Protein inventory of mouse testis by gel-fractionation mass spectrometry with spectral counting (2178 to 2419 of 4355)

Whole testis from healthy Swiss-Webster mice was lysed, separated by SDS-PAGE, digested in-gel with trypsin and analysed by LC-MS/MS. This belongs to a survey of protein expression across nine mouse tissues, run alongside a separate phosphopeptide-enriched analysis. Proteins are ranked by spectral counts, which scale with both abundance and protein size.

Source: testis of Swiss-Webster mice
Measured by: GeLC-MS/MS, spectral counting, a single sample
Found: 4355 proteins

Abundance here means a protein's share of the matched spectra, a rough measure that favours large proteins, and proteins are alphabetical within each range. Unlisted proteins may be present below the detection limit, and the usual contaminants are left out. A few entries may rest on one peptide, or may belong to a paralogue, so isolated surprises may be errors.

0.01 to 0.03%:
0610009D07Rik – Pre-mRNA branch site protein p14
1500002O20Rik – Protein SMG9
1700019D03Rik – UPF0733 protein C2orf88 homolog
1700019E19Rik – Uncharacterized protein C14orf179 homolog
1700020N01Rik – RIKEN cDNA 1700020N01
1700061J05Rik – hypothetical protein LOC73376
1700123L14Rik – Putative uncharacterized protein
1810035L17Rik – SRA stem-loop-interacting RNA-binding protein, mitochondrial
2700029M09Rik – UPF0609 protein C4orf27 homolog
2700049A03Rik – RIKEN cDNA 2700049A03 gene
4930506M07Rik – Shootin-1
4930527E24Rik – Putative uncharacterized protein
A230046K03Rik – UPF0681 protein KIAA1033
AA881470 – EST AA881470, isoform CRA_b
Abhd12 – Lysophosphatidylserine lipase ABHD12
Acbd5 – Acyl-CoA-binding domain-containing protein 5
Acp6 – Lysophosphatidic acid phosphatase type 6
Ado – 2-aminoethanethiol dioxygenase
Adrm1 – Proteasomal ubiquitin receptor ADRM1
Aip – AH receptor-interacting protein
Ak7 – Adenylate kinase 7
Aldh5a1 – Succinate-semialdehyde dehydrogenase, mitochondrial
Allc – Probable inactive allantoicase
Angel1 – Protein angel homolog 1
Ankfy1 – Rabankyrin-5
Arf4 – ADP-ribosylation factor 4
Arhgef12 – Rho guanine nucleotide exchange factor 12
Arl2 – ADP-ribosylation factor-like protein 2
Arl6ip1 – ADP-ribosylation factor-like protein 6-interacting protein 1
Armc10 – Armadillo repeat-containing protein 10
Arpc3 – Actin-related protein 2/3 complex subunit 3
Arsa – Arylsulfatase A
As3mt – Arsenite methyltransferase
Asf1a – Histone chaperone ASF1A
Asf1b – Histone chaperone ASF1B
Asz1 – Ankyrin repeat, SAM and basic leucine zipper domain-containing protein 1
Atp6v0a1 – V-type proton ATPase 116 kDa subunit a 1
Atp6v0d1 – V-type proton ATPase subunit d 1
BC002163 – NADH dehydrogenase [ubiquinone] iron-sulfur protein 5
BC026590 – UPF0436 protein C9orf6 homolog
Bcap29 – B-cell receptor-associated protein 29
Bckdha – 2-oxoisovalerate dehydrogenase subunit alpha, mitochondrial
Brp44l – Brain protein 44-like protein
C4b – Complement C4-B
Cap2 – Adenylyl cyclase-associated protein 2
Cc2d1a – Coiled-coil and C2 domain-containing protein 1A
Ccbl2 – Kynurenine--oxoglutarate transaminase 3
Ccdc47 – PAT complex subunit CCDC47
Cds1 – Phosphatidate cytidylyltransferase 1
Chmp7 – Charged multivesicular body protein 7
Ciao1 – Probable cytosolic iron-sulfur protein assembly protein CIAO1
Clasp2 – CLIP-associating protein 2
Clint1 – Clathrin interactor 1
Clta – Clathrin light chain A
Cobra1 – 54 kDa protein
Col16a1 – Collagen alpha-1(XVI) chain
Cox6b1 – Cytochrome c oxidase subunit 6B1
Cpsf2 – Cleavage and polyadenylation specificity factor subunit 2
Crk – Adapter molecule crk
Csnk1a1 – Casein kinase I isoform alpha
Cstf2t – Cleavage stimulation factor subunit 2 tau variant
Ctnna2 – Catenin alpha-2
Ctnnbl1 – Beta-catenin-like protein 1
Dap3 – Small ribosomal subunit protein mS29
Dcakd – Dephospho-CoA kinase domain-containing protein
Dctn3 – Dynactin subunit 3
Dctpp1 – dCTP pyrophosphatase 1
Ddah2 – Putative hydrolase DDAH2
Dennd5b – DENN domain-containing protein 5B
Dera – Deoxyribose-phosphate aldolase
Dguok – Deoxyguanosine kinase, mitochondrial
Dhx36 – ATP-dependent DNA/RNA helicase DHX36
Dnajb4 – DnaJ homolog subfamily B member 4
Dnajc5 – DnaJ homolog subfamily C member 5
Dock5 – Dedicator of cytokinesis protein 5
Ehd4 – EH domain-containing protein 4
Entpd2 – Ectonucleoside triphosphate diphosphohydrolase 2
Fam118a – Protein FAM118A
Fat1 – FAT tumor suppressor homolog 1
Fech – Ferrochelatase, mitochondrial
Fetub – Fetuin-B
Fhl4 – four and a half LIM domains 4
Fkbp8 – Peptidyl-prolyl cis-trans isomerase FKBP8
Gak – Cyclin-G-associated kinase
Galnt3 – Polypeptide N-acetylgalactosaminyltransferase 3
Gcat – 2-amino-3-ketobutyrate coenzyme A ligase, mitochondrial
Gemin4 – Putative uncharacterized protein
Gfap – Glial fibrillary acidic protein
Gm10159 – 40S ribosomal protein S13
Gm10191 – 60S ribosomal protein L31
Gm10321 – 60S ribosomal protein L9
Gm15435 – 60S ribosomal protein L28
Gm3417 – Tctex1 domain-containing protein 3
Gm4963 – similar to ribosomal protein S25
Gm4984 – hypothetical protein LOC245347
Gm5462 – similar to 40S ribosomal protein S12
Gm9781 – Eukaryotic translation initiation factor 3 subunit J
Gm9803 – Mitochondrial import inner membrane translocase subunit Tim16
Gnai3 – Guanine nucleotide-binding protein G(i) subunit alpha-3
Gnpnat1 – Glucosamine 6-phosphate N-acetyltransferase
Grpel1 – GrpE protein homolog 1, mitochondrial
Gsk3b – Glycogen synthase kinase-3 beta
Gsto1 – Glutathione S-transferase omega-1
Gstp1 – Glutathione S-transferase P 1
Hddc2 – 5'-deoxynucleotidase HDDC2
Hdhd3 – Haloacid dehalogenase-like hydrolase domain-containing protein 3
Hells – Lymphocyte-specific helicase
Hras1
Hspa12a – Heat shock 70 kDa protein 12A
Hspa1l – Heat shock 70 kDa protein 1-like
Ilk – Scaffold protein ILK
IPI00329998 – 11 kDa protein
Iqcb1 – IQ calmodulin-binding motif-containing protein 1
Itsn1 – Intersectin-1
Kctd12 – BTB/POZ domain-containing protein KCTD12
Kif3a – Kinesin-like protein KIF3A
Kpna1 – Importin subunit alpha-5
Ktn1 – Kinectin
LOC100044135 – APAF1-interacting protein
LOC100047360 – Sex comb on midleg-like 2
LOC100047806 – Peptidyl-prolyl cis-trans isomerase-like 1
Ltbp4 – Latent-transforming growth factor beta-binding protein 4
Madd – MAP kinase-activating death domain protein
Mapk8ip3 – C-Jun-amino-terminal kinase-interacting protein 3
Marcksl1 – MARCKS-related protein
Mccc1 – Methylcrotonoyl-CoA carboxylase subunit alpha, mitochondrial
Mre11a – Double-strand break repair protein MRE11A
Mrps27 – Small ribosomal subunit protein mS27
Mum1l1 – Mutated melanoma-associated antigen 1-like protein 1
Nck1 – SH2/SH3 adapter protein Nck1
Ndufa4 – Cytochrome c oxidase subunit NDUFA4
Ndufb11 – NADH dehydrogenase [ubiquinone] 1 beta subcomplex subunit 11, mitochondrial
Ndufs4 – NADH dehydrogenase [ubiquinone] iron-sulfur protein 4, mitochondrial
Necap2 – Adaptin ear-binding coat-associated protein 2
Nenf – Neudesin
Nhlrc2 – NHL repeat-containing protein 2
Npm3 – Nucleoplasmin-3
Nt5c3 – Cytosolic 5'-nucleotidase 3
Nudt3 – Diphosphoinositol polyphosphate phosphohydrolase 1
Nudt9 – ADP-ribose pyrophosphatase, mitochondrial
Nup62 – Nuclear pore glycoprotein p62
Osbp – Oxysterol-binding protein 1
Osbpl9 – Oxysterol-binding protein-related protein 9
Pds5b – Sister chromatid cohesion protein PDS5 homolog B
Pfn3 – Profilin-3
Phyhipl – Phytanoyl-CoA hydroxylase-interacting protein-like
Pih1d1 – PIH1 domain-containing protein 1
Plb1 – Phospholipase B1, membrane-associated
Pld3 – 5'-3' exonuclease PLD3
Plrg1 – Pleiotropic regulator 1
Poldip2 – Polymerase delta-interacting protein 2
Polr3a – DNA-directed RNA polymerase
Ppic – Peptidyl-prolyl cis-trans isomerase C
Ppm1a – Protein phosphatase 1A
Ppp3cc – Serine/threonine-protein phosphatase 2B catalytic subunit gamma isoform
Prkra – Interferon-inducible double-stranded RNA-dependent protein kinase activator A
Prosc – Proline synthetase co-transcribed bacterial homolog protein
Psma5 – Proteasome subunit alpha type-5
Psmg2 – Proteasome assembly chaperone 2
Ptk2 – Focal adhesion kinase 1
Ptpn2 – Tyrosine-protein phosphatase non-receptor type 2
Pycard – Apoptosis-associated speck-like protein containing a CARD
Rab11fip1 – Rab11 family-interacting protein 1
Rab22a – Ras-related protein Rab-22A
Rab8a – Ras-related protein Rab-8A
Rabl2a – Putative uncharacterized protein
Rai14 – Ankycorbin
Rbm12 – RNA-binding protein 12
Rbm44 – RNA-binding protein 44
Rcn1 – Reticulocalbin-1
Rela – Transcription factor p65
Reps1 – RalBP1-associated Eps domain-containing protein 1
Rnaset2a – Ribonuclease T2-A
Rnf181 – E3 ubiquitin-protein ligase RNF181
Rpl13a – Large ribosomal subunit protein uL13
Rpl30 – Large ribosomal subunit protein eL30
Rps6ka1 – Ribosomal protein S6 kinase alpha-1
Rsu1 – Ras suppressor protein 1
Rtn1 – Reticulon-1
Sdhc – Succinate dehydrogenase cytochrome b560 subunit, mitochondrial
Sec13 – Protein SEC13 homolog
Sec23b – Protein transport protein Sec23B
Sgpl1 – Sphingosine-1-phosphate lyase 1
Slc7a5 – Large neutral amino acids transporter small subunit 1
Smarca2 – SWI/SNF-related matrix-associated actin-dependent regulator of chromatin subfamily A member 2
Snx5 – Sorting nexin-5
Spnb3 – Putative uncharacterized protein
Sri – Sorcin
Srrm2 – Serine/arginine repetitive matrix protein 2
Stx17 – Syntaxin-17
Tbrg4 – FAST kinase domain-containing protein 4
Tekt1 – Tektin-1
Tekt2 – Tektin-2
Tex12 – Testis-expressed protein 12
Tex22 – Testis-expressed protein 22
Tmed9 – Transmembrane emp24 domain-containing protein 9
Tmpo – Lamina-associated polypeptide 2, isoforms alpha/zeta
Tollip – Toll-interacting protein
Tpm4 – Tropomyosin alpha-4 chain
Trmt6 – tRNA (adenine(58)-N(1))-methyltransferase non-catalytic subunit TRM6
Tsks – Testis-specific serine kinase substrate
Ttc15 – Tetratricopeptide repeat protein 15
Ttc35 – Tetratricopeptide repeat protein 35
Txndc17 – Thioredoxin domain-containing protein 17
Txndc2 – Thioredoxin domain-containing protein 2
Txnrd1 – Thioredoxin reductase 1, cytoplasmic
Ubxn7 – UBX domain-containing protein 7
Ufc1 – Ubiquitin-fold modifier-conjugating enzyme 1
Ulk4 – Serine/threonine-protein kinase ULK4
Urod – Uroporphyrinogen decarboxylase
Usp25 – Ubiquitin carboxyl-terminal hydrolase 25
Usp28 – Ubiquitin carboxyl-terminal hydrolase 28
Vamp4 – Vesicle-associated membrane protein 4
Vps39 – Vam6/Vps39-like protein
X99384 – Paladin
Zcchc8 – Zinc finger CCHC domain-containing protein 8
Zfp541 – Zinc finger protein 541
Zfp850 – Gametocyte-specific factor 1-like
Zp3r – Zona pellucida sperm-binding protein 3 receptor

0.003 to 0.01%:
1110007A13Rik – UPF0557 protein C10orf119 homolog
1700023A16Rik – Uncharacterized protein C12orf70 homolog
Abca17 – ATP-binding cassette sub-family A member 17
Adam1b – Disintegrin and metalloproteinase domain-containing protein 1b
Bag1 – BAG family molecular chaperone regulator 1
Ccdc103 – Coiled-coil domain-containing protein 103
Cobll1 – Cordon-bleu protein-like 1
Cryl1 – Lambda-crystallin homolog
Decr1 – 2,4-dienoyl-CoA reductase [(3E)-enoyl-CoA-producing], mitochondrial
Dlst – Dihydrolipoyllysine-residue succinyltransferase component of 2-oxoglutarate dehydrogenase complex, mitochondrial
Idh3g – Isocitrate dehydrogenase [NAD] subunit gamma 1, mitochondrial
Ighg1 – Ig gamma-1 chain C region, membrane-bound form
IPI00894684 – 116 kDa protein
Ipo13 – Importin-13
Iqwd1 – Nuclear receptor interaction protein
Mov10 – Putative helicase MOV-10
Mthfd2 – Bifunctional methylenetetrahydrofolate dehydrogenase/cyclohydrolase, mitochondrial
Rabepk – Rab9 effector protein with kelch motifs
Rhox8 – reproductive homeobox on X chromosome, 8
Rtf1 – RNA polymerase-associated protein RTF1 homolog
Snrpa – U1 small nuclear ribonucleoprotein A
Txndc9 – Thioredoxin domain-containing protein 9
Wdr16 – WD repeat-containing protein 16